**SGCA, Sarcoglycan alpha in Sus scrofa**

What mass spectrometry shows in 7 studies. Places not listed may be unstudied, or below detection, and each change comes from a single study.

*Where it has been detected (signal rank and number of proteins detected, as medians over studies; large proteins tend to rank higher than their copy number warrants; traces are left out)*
- heart; rank 540 of 2400 (1 study)
- longissimus dorsi muscle; rank 850 of 5100 (1 study)
- right ventricle; rank 920 of 5000 (1 study)
- left ventricle; rank 1000 of 5000 (1 study)
- left atrium; rank 1200 of 5200 (1 study)
- right atrium; rank 1300 of 5200 (1 study)
- fermented sausage (Sus scrofa with Lactococcus lactis); rank 820 of 1900 (1 study)
- heart left ventricle; rank 930 of 2400 (2 studies, 870 to 990)
- skeletal muscle; rank 1400 of 3000 (1 study)

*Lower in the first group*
- skeletal muscle (tibialis cranialis) of 3.5-month-old pigs; Duchenne muscular dystrophy model (DMD exon 52 deletion) vs wild type: 3.1-fold (n=3)